== RABEP1, Rabaptin, RAB GTPase binding effector protein 1, Sus scrofa ==

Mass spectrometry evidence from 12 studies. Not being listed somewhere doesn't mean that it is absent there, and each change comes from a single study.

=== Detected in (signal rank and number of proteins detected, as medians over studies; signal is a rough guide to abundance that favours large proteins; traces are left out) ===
endometrium | no. 350 of 5100 (1 study)
cerebral cortex | no. 1200 of 4600 (1 study)
caudate nucleus | no. 1400 of 5100 (1 study)
anterior pituitary cells | no. 2300 of 6400 (1 study)
left ventricle | no. 2300 of 5000 (1 study)
lung | no. 2500 of 4600 (1 study)
right atrium | no. 2700 of 5200 (1 study)
left atrium | no. 2700 of 5200 (1 study)
right ventricle | no. 2800 of 5000 (1 study)
heart left ventricle | no. 2400 of 3500 (1 study)
pancreas | no. 3300 of 6500 (2 studies, 3000 to 3700)
pancreatic ductal organoids | no. 3900 of 8300 (1 study)
lung | no. 3400 of 6100 (1 study)
liver | no. 3400 of 5600 (1 study)

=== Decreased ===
Duchenne muscular dystrophy model (DMD exon 52 deletion) vs wild type — skeletal muscle (tibialis cranialis) of 3.5-month-old pigs — 1.7x (n=3)